Title: HDoHE

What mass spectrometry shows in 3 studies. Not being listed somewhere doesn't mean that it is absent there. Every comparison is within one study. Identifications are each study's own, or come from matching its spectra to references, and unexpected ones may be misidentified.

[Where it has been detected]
* feces (Homo sapiens) [2 studies]

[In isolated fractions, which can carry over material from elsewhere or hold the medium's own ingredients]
* platelets, platelet releasate (Homo sapiens) [1 study]

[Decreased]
* feces of infants and young children; age 24 months vs birth: 4× (n=40)